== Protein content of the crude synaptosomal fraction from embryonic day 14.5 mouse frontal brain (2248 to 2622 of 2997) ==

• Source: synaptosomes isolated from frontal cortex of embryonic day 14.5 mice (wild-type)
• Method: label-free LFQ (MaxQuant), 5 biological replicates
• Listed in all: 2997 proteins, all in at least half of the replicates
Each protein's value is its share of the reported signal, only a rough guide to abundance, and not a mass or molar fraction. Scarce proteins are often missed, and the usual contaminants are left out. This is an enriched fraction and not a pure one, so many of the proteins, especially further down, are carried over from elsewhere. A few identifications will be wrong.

rank	gene_name	protein	share (ppm)
2248	Itfg1	T-cell immunomodulatory protein	42
2249	Os9	Protein OS-9	42
2250	Mrpl19	Large ribosomal subunit protein bL19m	42
2251	Plcb1	1-phosphatidylinositol 4,5-bisphosphate phosphodiesterase beta-1	42
2252	Mrpl32	Large ribosomal subunit protein bL32m	42
2253	Nvl	Nuclear valosin-containing protein-like	42
2254	Clcn3	H(+)/Cl(-) exchange transporter 3	42
2255	Cald1	Caldesmon 1	42
2256	Dab2ip	Disabled homolog 2-interacting protein	42
2257	Arhgef12	Rho guanine nucleotide exchange factor 12	42
2258	Pcbp3	Poly(rC)-binding protein 3	42
2259	Acot1	Acyl-coenzyme A thioesterase 1	42
2260	Synj1	Synaptojanin-1	42
2261	Pmm1	Phosphomannomutase 1	42
2262	Ubxn6	UBX domain-containing protein 6	42
2263	Ppp1r21	Protein phosphatase 1 regulatory subunit 21	42
2264	Ipo4	Importin-4	42
2265	Ralb	Ras-related protein Ral-B	42
2266	Macroh2a2	Core histone macro-H2A.2	42
2267	Ppm1a	Protein phosphatase 1A	42
2268	Hnrnpul1	Heterogeneous nuclear ribonucleoprotein U-like protein 1	42
2269	Naa35	N-alpha-acetyltransferase 35, NatC auxiliary subunit	42
2270	Tamm41	Phosphatidate cytidylyltransferase, mitochondrial	42
2271	Mtor	Serine/threonine-protein kinase mTOR	42
2272	Tmed2	Transmembrane emp24 domain-containing protein 2	41
2273	Rlbp1	Retinaldehyde-binding protein 1	41
2274	Sec11a	Signal peptidase complex catalytic subunit SEC11A	41
2275	Mrpl2	Large ribosomal subunit protein uL2m	41
2276	Enoph1	Enolase-phosphatase E1	41
2277	Adck1	AarF domain-containing protein kinase 1	41
2278	Cdk2/Cdk3	Cyclin-dependent kinase 2	41
2279	Trmu	Mitochondrial tRNA-specific 2-thiouridylase 1	41
2280	Ccdc93	Coiled-coil domain-containing protein 93	41
2281	Colgalt1	Procollagen galactosyltransferase 1	41
2282	Dnajc3	DnaJ homolog subfamily C member 3	41
2283	Dyrk1a	Dual specificity tyrosine-phosphorylation-regulated kinase 1A	41
2284	Asph	Aspartyl/asparaginyl beta-hydroxylase	41
2285	Gnaz	Guanine nucleotide-binding protein G(z) subunit alpha	41
2286	Nsg1	Neuronal vesicle trafficking-associated protein 1	41
2287	Atox1	Copper transport protein ATOX1	41
2288	Wdr7	WD repeat-containing protein 7	41
2289	Camk2d	Calcium/calmodulin-dependent protein kinase type II subunit delta	41
2290	Tmem163	Transmembrane protein 163	41
2291	Reep5	Receptor expression-enhancing protein 5	40
2292	Gosr1	Golgi SNAP receptor complex member 1	40
2293	Bltp1	Bridge-like lipid transfer protein family member 1	40
2294	Ak4	Adenylate kinase 4, mitochondrial	40
2295	Abr	Active breakpoint cluster region-related protein	40
2296	Rftn1	Raftlin	40
2297	Eri3	ERI1 exoribonuclease 3	40
2298	Pcdhgc3	Protocadherin gamma-C3	40
2299	Psmg3	Proteasome assembly chaperone 3	40
2300	Cnpy4	Protein canopy homolog 4	40
2301	Dst	Dystonin	40
2302	Tnks1bp1	182 kDa tankyrase-1-binding protein	40
2303	Cmtr1	Cap-specific mRNA (nucleoside-2'-O-)-methyltransferase 1	40
2304	Ube2e3/Ube2e2	Ubiquitin-conjugating enzyme E2 E3	40
2305	Mrpl38	Large ribosomal subunit protein mL38	40
2306	Gemin5	Gem-associated protein 5	40
2307	Fam110a	Protein FAM110A	40
2308	Otud4	OTU domain-containing protein 4	40
2309	Rdh14	Retinol dehydrogenase 14	40
2310	Coro7	Coronin-7	40
2311	Sart3	Spliceosome associated factor 3, U4/U6 recycling protein	40
2312	Sri	Sorcin	40
2313	Mpped2	Metallophosphoesterase MPPED2	40
2314	Mrpl30	Large ribosomal subunit protein uL30m	39
2315	Camkv	CaM kinase-like vesicle-associated protein	39
2316	Letmd1	LETM1 domain-containing protein 1	39
2317	Nfib	Nuclear factor 1 B-type	39
2318	Cpd	Carboxypeptidase D	39
2319	Ppp2r5b	Serine/threonine-protein phosphatase 2A 56 kDa regulatory subunit beta isoform	39
2320	Mrps31	Small ribosomal subunit protein mS31	39
2321	Acsl6	Long-chain-fatty-acid--CoA ligase 6	39
2322	Psme2	Proteasome activator complex subunit 2	39
2323	Atg3	Ubiquitin-like-conjugating enzyme ATG3	39
2324	Brsk1	Serine/threonine-protein kinase BRSK1	39
2325	Cpt1a	Carnitine O-palmitoyltransferase 1, liver isoform	39
2326	Lactb	Serine beta-lactamase-like protein LACTB, mitochondrial	39
2327	Exoc6b	Exocyst complex component 6B	39
2328	Glrx2	Glutaredoxin-2, mitochondrial	39
2329	Ssrp1	FACT complex subunit SSRP1	39
2330	Atp9a	Probable phospholipid-transporting ATPase IIA	39
2331	Plin3	Perilipin-3	39
2332	Cracd	Capping protein-inhibiting regulator of actin dynamics	39
2333	Rasa1	Ras GTPase-activating protein 1	39
2334	Trappc4	Trafficking protein particle complex subunit 4	39
2335	Supt16h	FACT complex subunit SPT16	39
2336	Rhot2	Mitochondrial Rho GTPase 2	39
2337	Hdac2	Histone deacetylase 2	39
2338	Mdga1	MAM domain-containing glycosylphosphatidylinositol anchor protein 1	39
2339	Arih1	E3 ubiquitin-protein ligase ARIH1	39
2340	Epdr1	Mammalian ependymin-related protein 1	39
2341	Slc9a6	Sodium/hydrogen exchanger 6	39
2342	Klhdc4	Kelch domain-containing protein 4	39
2343	N4bp2	NEDD4-binding protein 2-like 2	39
2344	Golga3	Golgin subfamily A member 3	39
2345	Dicer1	Endoribonuclease Dicer	38
2346	Sqstm1	Sequestosome-1	38
2347	Ldah	Lipid droplet-associated hydrolase	38
2348	Mrpl12	Large ribosomal subunit protein bL12m	38
2349	Pdpk1	3-phosphoinositide-dependent protein kinase 1	38
2350	Acsf3	Malonate--CoA ligase ACSF3, mitochondrial	38
2351	Srsf4	Serine/arginine-rich splicing factor 4	38
2352	Cdkn1b	Cyclin-dependent kinase inhibitor 1B	38
2353	Fat3	Protocadherin Fat 3	38
2354	H2bu2/H2bc26/H2bc21	H2B.U histone 2	38
2355	Camsap2	Calmodulin-regulated spectrin-associated protein 2	38
2356	Bcr	Breakpoint cluster region protein	38
2357	Chn1	N-chimaerin	38
2358	Bcs1l	Mitochondrial chaperone BCS1	38
2359	Txndc17	Thioredoxin domain-containing protein 17	38
2360	Trappc3	Trafficking protein particle complex subunit 3	38
2361	Fzd2	Frizzled-2	38
2362	Pigs	GPI-anchor transamidase component PIGS	38
2363	Rab31	Ras-related protein Rab-31	38
2364	Taok2	Serine/threonine-protein kinase TAO2	38
2365	Nudt11/Nudt10	Diphosphoinositol polyphosphate phosphohydrolase 3-beta	38
2366	Dnajc2	DnaJ homolog subfamily C member 2	38
2367	Bphl	Serine hydrolase BPHL	38
2368	Fahd1	Oxaloacetate tautomerase FAHD1, mitochondrial	38
2369	Arsa	Arylsulfatase A	38
2370	Pgp	Glycerol-3-phosphate phosphatase	38
2371	Golm1	Golgi membrane protein 1	37
2372	Fermt2	Fermitin family homolog 2	37
2373	Vps33a	Vacuolar protein sorting-associated protein 33A	37
2374	Celsr1	Cadherin EGF LAG seven-pass G-type receptor 1	37
2375	Tapt1	Transmembrane anterior posterior transformation protein 1	37
2376	Ighg2b	Immunoglobulin heavy constant gamma 2B	37
2377	Cit	Citron Rho-interacting kinase	37
2378	Rabep1	Rab GTPase-binding effector protein 1	37
2379	Arhgap21	Rho GTPase-activating protein 21	37
2380	Cst3	Cystatin-C	37
2381	Apoa1	Apolipoprotein A-I	37
2382	Fam193a	Protein FAM193A	37
2383	Eefsec	Selenocysteine-specific elongation factor	37
2384	Vps39	Vam6/Vps39-like protein	37
2385	Ptpn12	Tyrosine-protein phosphatase non-receptor type 12	37
2386	Psme3ip1	PSME3-interacting protein	37
2387	Reln	Reelin	37
2388	Tacc2	Transforming acidic coiled-coil-containing protein 2	37
2389	Tmem126a	Transmembrane protein 126A	37
2390	Fn1	Fibronectin	37
2391	Mrpl47	Large ribosomal subunit protein uL29m	37
2392	Tnc	Tenascin	37
2393	Ugdh	UDP-glucose 6-dehydrogenase	36
2394	Pdk1	[Pyruvate dehydrogenase (acetyl-transferring)] kinase isozyme 1, mitochondrial	36
2395	B3galt6	Beta-1,3-galactosyltransferase 6	36
2396	Tom1l2	TOM1-like protein 2	36
2397	Nup62	Nuclear pore glycoprotein p62	36
2398	Ccdc177	Coiled-coil domain-containing protein 177	36
2399	Txndc9	Thioredoxin domain-containing protein 9	36
2400	Tmod3	Tropomodulin-3	36
2401	Glb1	Beta-galactosidase	36
2402	Ccar1	Cell division cycle and apoptosis regulator protein 1	36
2403	Rnaseh2b	Ribonuclease H2 subunit B	36
2404	Stx16	Syntaxin-16	36
2405	Ranbp2	E3 SUMO-protein ligase RanBP2	36
2406	Dnm3	Dynamin-3	36
2407	Q8C3W1	Uncharacterized protein C1orf198 homolog	36
2408	Dync1i1	Cytoplasmic dynein 1 intermediate chain 1	36
2409	Tmem259	Membralin	36
2410	Trappc5	Trafficking protein particle complex subunit 5	36
2411	Sf1	Splicing factor 1	36
2412	Ncdn	Neurochondrin	35
2413	Serpini1	Neuroserpin	35
2414	Kit	Mast/stem cell growth factor receptor Kit	35
2415	Clcn6	H(+)/Cl(-) exchange transporter 6	35
2416	Rnaseh2a	Ribonuclease H2 subunit A	35
2417	Arl2	ADP-ribosylation factor-like protein 2	35
2418	Nell2	Protein kinase C-binding protein NELL2	35
2419	Akt3	RAC-gamma serine/threonine-protein kinase	35
2420	Mrps5	Small ribosomal subunit protein uS5m	35
2421	Lamtor2	Ragulator complex protein LAMTOR2	35
2422	Vps51	Vacuolar protein sorting-associated protein 51 homolog	35
2423	Cyb5r1	NADH-cytochrome b5 reductase 1	35
2424	Vps53	Vacuolar protein sorting-associated protein 53 homolog	35
2425	Slc44a1	Choline transporter-like protein 1	35
2426	Igkc	Immunoglobulin kappa constant	35
2427	Myo6	Unconventional myosin-VI	35
2428	Ubqln1	Ubiquilin-1	35
2429	Sorl1	Sortilin-related receptor	35
2430	Apba2	Amyloid-beta A4 precursor protein-binding family A member 2	35
2431	Prpf6	Pre-mRNA-processing factor 6	35
2432	Zpr1	Zinc finger protein ZPR1	35
2433	Usp19	Ubiquitin carboxyl-terminal hydrolase 19	35
2434	Pnpt1	Polyribonucleotide nucleotidyltransferase 1, mitochondrial	35
2435	Atp2c1	Calcium-transporting ATPase type 2C member 1	35
2436	Elmod1	ELMO domain-containing protein 1	35
2437	Tomm34	Mitochondrial import receptor subunit TOM34	35
2438	Faf1	FAS-associated factor 1	34
2439	Fgb	Fibrinogen beta chain	34
2440	Septin8	Septin-8	34
2441	Lzic	Protein LZIC	34
2442	Ufl1	E3 UFM1-protein ligase 1	34
2443	Irf2bpl	Probable E3 ubiquitin-protein ligase IRF2BPL	34
2444	Ptprd	Receptor-type tyrosine-protein phosphatase delta	34
2445	Mrpl9	Large ribosomal subunit protein bL9m	34
2446	Fut8	Alpha-(1,6)-fucosyltransferase	34
2447	Gprasp3	G protein-coupled receptor associated sorting protein 3	34
2448	Chchd1	Small ribosomal subunit protein mS37	34
2449	Ubxn7	UBX domain-containing protein 7	34
2450	Nrxn2	Neurexin-2	34
2451	Aida	Axin interactor, dorsalization-associated protein	34
2452	Dkc1	H/ACA ribonucleoprotein complex subunit DKC1	34
2453	Sbf1	Myotubularin-related protein 5	34
2454	Adprs	ADP-ribosylhydrolase ARH3	34
2455	Adgrl3	Adhesion G protein-coupled receptor L3	34
2456	Scamp2	Secretory carrier-associated membrane protein 2	34
2457	Frmd4a	FERM domain-containing protein 4A	34
2458	Fth1	Ferritin heavy chain	34
2459	Jakmip2	Janus kinase and microtubule interacting protein 2	34
2460	Anapc1	Anaphase-promoting complex subunit 1	34
2461	Msh2	DNA mismatch repair protein Msh2	34
2462	Cdon	Cell adhesion molecule-related/down-regulated by oncogenes	34
2463	Nt5c3a	Cytosolic 5'-nucleotidase 3A	34
2464	Prkar1b	cAMP-dependent protein kinase type I-beta regulatory subunit	34
2465	Sqle	Squalene monooxygenase	34
2466	Maip1	m-AAA protease-interacting protein 1, mitochondrial	34
2467	Wdr5	WD repeat-containing protein 5	34
2468	Hexb	Beta-hexosaminidase subunit beta	34
2469	Kif15	Kinesin-like protein KIF15	34
2470	Mtmr2	Phosphatidylinositol-3,5-bisphosphate 3-phosphatase MTMR2	33
2471	Armc8	Armadillo repeat-containing protein 8	33
2472	Urod	Uroporphyrinogen decarboxylase	33
2473	Slc25a18	Mitochondrial glutamate carrier 2	33
2474	Tiprl	TIP41-like protein	33
2475	Ggt7	Glutathione hydrolase 7	33
2476	Strn	Striatin	33
2477	Gpd1l	Glycerol-3-phosphate dehydrogenase 1-like protein	33
2478	Mrpl49	Large ribosomal subunit protein mL49	33
2479	Atp6v1c1	V-type proton ATPase subunit C 1	33
2480	Pde2a	cGMP-dependent 3',5'-cyclic phosphodiesterase	33
2481	Klhl9/Klhl13	Kelch-like protein 9	33
2482	Cdk6	Cyclin-dependent kinase 6	33
2483	Camlg	Guided entry of tail-anchored proteins factor CAMLG	33
2484	Me1	NADP-dependent malic enzyme	33
2485	Niban2	Protein Niban 2	33
2486	Dis3	Exosome complex exonuclease RRP44	33
2487	Map4k4	Mitogen-activated protein kinase kinase kinase kinase 4	33
2488	Ybx2	Y-box-binding protein 2	33
2489	Pisd	Phosphatidylserine decarboxylase proenzyme, mitochondrial	33
2490	Itm2b	Integral membrane protein 2B	33
2491	Apc	Adenomatous polyposis coli protein	32
2492	Iah1	Isoamyl acetate-hydrolyzing esterase 1 homolog	32
2493	Cdk5rap3	CDK5 regulatory subunit-associated protein 3	32
2494	Mindy1	Ubiquitin carboxyl-terminal hydrolase MINDY-1	32
2495	Arrb1	Beta-arrestin-1	32
2496	Gbf1	Golgi-specific brefeldin A-resistance guanine nucleotide exchange factor 1	32
2497	Abhd10	Palmitoyl-protein thioesterase ABHD10, mitochondrial	32
2498	Amz2	Archaemetzincin-2	32
2499	Angel2	Protein angel homolog 2	32
2500	Slc25a27	Mitochondrial uncoupling protein 4	32
2501	Sbf2	Myotubularin-related protein 13	32
2502	Acyp1	Acylphosphatase-1	32
2503	Fsd1	Fibronectin type III and SPRY domain-containing protein 1	32
2504	Wdfy3	WD repeat and FYVE domain-containing protein 3	32
2505	Ntmt1	N-terminal Xaa-Pro-Lys N-methyltransferase 1	32
2506	Rab4a	Ras-related protein Rab-4A	32
2507	Tbr1	T-box brain protein 1	32
2508	Dhrs7b	Dehydrogenase/reductase SDR family member 7B	32
2509	Parg	Poly(ADP-ribose) glycohydrolase	32
2510	Mast1	Microtubule-associated serine/threonine-protein kinase 1	32
2511	Wasl	Actin nucleation-promoting factor WASL	32
2512	Brcc3	Lys-63-specific deubiquitinase BRCC36	32
2513	Arih2	E3 ubiquitin-protein ligase ARIH2	31
2514	Cpne2	Copine-2	31
2515	U2surp	U2 snRNP-associated SURP motif-containing protein	31
2516	Exoc1	Exocyst complex component 1	31
2517	Slc39a10	Zinc transporter ZIP10	31
2518	Mms19	MMS19 nucleotide excision repair protein homolog	31
2519	Nudt5	ADP-sugar pyrophosphatase	31
2520	Evi5l	Ecotropic viral integration site 5 like	31
2521	Nedd1	Protein NEDD1	31
2522	Relch	RAB11-binding protein RELCH	31
2523	Tenm3	Teneurin-3	31
2524	Phldb1	Pleckstrin homology-like domain family B member 1	31
2525	Gaa	Lysosomal alpha-glucosidase	31
2526	Sacs	Sacsin	31
2527	Gmeb2	Glucocorticoid modulatory element-binding protein 2	31
2528	Papola	Poly(A) polymerase alpha	31
2529	Bccip	BRCA2 and CDKN1A-interacting protein	31
2530	Vat1l	Synaptic vesicle membrane protein VAT-1 homolog-like	31
2531	Nit1	Deaminated glutathione amidase	31
2532	Pds5a	Sister chromatid cohesion protein PDS5 homolog A	31
2533	Nek9	Serine/threonine-protein kinase Nek9	31
2534	Sfr1	Swi5-dependent recombination DNA repair protein 1 homolog	31
2535	Vps33b	Vacuolar protein sorting-associated protein 33B	31
2536	Pak1ip1	p21-activated protein kinase-interacting protein 1	31
2537	Lsm4	U6 snRNA-associated Sm-like protein LSm4	31
2538	Nbas	Neuroblastoma amplified sequence	31
2539	Strbp	Spermatid perinuclear RNA-binding protein	31
2540	Mtss1	Protein MTSS 1	31
2541	Armcx2	Armadillo repeat-containing X-linked protein 2	31
2542	Vps50	Syndetin	31
2543	Madd	MAP kinase-activating death domain protein	31
2544	Cspg5	Chondroitin sulfate proteoglycan 5	31
2545	Agpat3	1-acyl-sn-glycerol-3-phosphate acyltransferase gamma	31
2546	Eml1	Echinoderm microtubule-associated protein-like 1	31
2547	Ppfia1	Ppfia1 protein	30
2548	Gnl1	Guanine nucleotide-binding protein-like 1	30
2549	Igsf21	Immunoglobulin superfamily member 21	30
2550	Selenon	Selenoprotein N	30
2551	Acsl4	Long-chain-fatty-acid--CoA ligase 4	30
2552	Spryd7	SPRY domain-containing protein 7	30
2553	Eif2b5	Translation initiation factor eIF2B subunit epsilon	30
2554	Gcc2	GRIP and coiled-coil domain-containing protein 2	30
2555	Gnb4	Guanine nucleotide-binding protein subunit beta-4	30
2556	Mrc1	Macrophage mannose receptor 1	30
2557	Mrps15	Small ribosomal subunit protein uS15m	30
2558	Ppfia3	Liprin-alpha-3	30
2559	Apaf1	Apoptotic protease-activating factor 1	30
2560	Safb/Safb2	Scaffold attachment factor B1	30
2561	Mrpl20	Large ribosomal subunit protein bL20m	30
2562	Smarca4	SWI/SNF-related matrix-associated actin-dependent regulator of chromatin subfamily A member 4	30
2563	Tjp2	Tight junction protein 2	29
2564	Cacnb3	Voltage-dependent L-type calcium channel subunit beta-3	29
2565	Gstm7/Gstm2	Glutathione S-transferase Mu 7	29
2566	Gtf2e1	General transcription factor IIE subunit 1	29
2567	Them4	Acyl-coenzyme A thioesterase THEM4	29
2568	Hectd3	E3 ubiquitin-protein ligase HECTD3	29
2569	Tmem30a	Cell cycle control protein 50A	29
2570	Crot	Peroxisomal carnitine O-octanoyltransferase	29
2571	Mrpl55	Large ribosomal subunit protein mL55	29
2572	Spag9	C-Jun-amino-terminal kinase-interacting protein 4	29
2573	Pnpla8	Calcium-independent phospholipase A2-gamma	29
2574	Nop2	28S rRNA (cytosine-C(5))-methyltransferase	29
2575	Tbck	TBC domain-containing protein kinase-like protein	29
2576	Mtcl1	Microtubule cross-linking factor 1	29
2577	Sirt2	NAD-dependent protein deacetylase sirtuin-2	29
2578	Fam234b	Protein FAM234B	29
2579	Slc32a1	Vesicular inhibitory amino acid transporter	29
2580	Exosc6	Exosome complex component MTR3	29
2581	Sart1	U4/U6.U5 tri-snRNP-associated protein 1	29
2582	Jakmip1	Janus kinase and microtubule-interacting protein 1	28
2583	Plppr4	Phospholipid phosphatase-related protein type 4	28
2584	Arx	Homeobox protein ARX	28
2585	Slit1	Slit homolog 1 protein	28
2586	Mrpl18	Large ribosomal subunit protein uL18m	28
2587	Rbm6	RNA binding motif protein 6	28
2588	Skic2	Superkiller complex protein 2	28
2589	Trim46	Tripartite motif-containing protein 46	28
2590	Rap2b	Ras-related protein Rap-2b	28
2591	Qrsl1	Glutamyl-tRNA(Gln) amidotransferase subunit A, mitochondrial	28
2592	Washc5	WASH complex subunit 5	28
2593	Auh	Methylglutaconyl-CoA hydratase, mitochondrial	28
2594	Tfb1m	Dimethyladenosine transferase 1, mitochondrial	28
2595	Slc25a23	Mitochondrial adenyl nucleotide antiporter SLC25A23	28
2596	Prpf40a	Pre-mRNA-processing factor 40 homolog A	28
2597	Mrps24	Small ribosomal subunit protein uS3m	28
2598	Gpx7	Glutathione peroxidase 7	28
2599	Zwint	Outer kinetochore KNL1 complex subunit ZWINT	28
2600	Nrxn3	Neurexin-3	28
2601	Tpbg	Trophoblast glycoprotein	28
2602	Vcpip1	Deubiquitinating protein VCPIP1	28
2603	Slc25a46	Mitochondrial outer membrane protein SLC25A46	28
2604	Tigar	Fructose-2,6-bisphosphatase TIGAR	27
2605	Nos1ap	Carboxyl-terminal PDZ ligand of neuronal nitric oxide synthase protein	27
2606	Pbk	Lymphokine-activated killer T-cell-originated protein kinase	27
2607	Nudcd1	NudC domain-containing protein 1	27
2608	Aldh16a1	Aldehyde dehydrogenase family 16 member A1	27
2609	Inpp4a	Inositol polyphosphate-4-phosphatase type I A	27
2610	Efr3b	Protein EFR3 homolog B	27
2611	Pip4p1	Type 1 phosphatidylinositol 4,5-bisphosphate 4-phosphatase	27
2612	Tbc1d24	TBC1 domain family member 24	27
2613	Pgs1	CDP-diacylglycerol--glycerol-3-phosphate 3-phosphatidyltransferase, mitochondrial	27
2614	Dars2	Aspartate--tRNA ligase, mitochondrial	27
2615	Htatsf1	17S U2 SnRNP complex component HTATSF1	27
2616	Blvra	Biliverdin reductase A	27
2617	Acin1	Apoptotic chromatin condensation inducer in the nucleus	27
2618	Afg3l1	Mitochondrial inner membrane m-AAA protease component AFG3L1	27
2619	Cep131	Centrosomal protein of 131 kDa	27
2620	Tbcc	Tubulin-specific chaperone C	27
2621	Traf3	TNF receptor-associated factor 3	27
2622	Pdxdc1	Pyridoxal-dependent decarboxylase domain-containing protein 1	27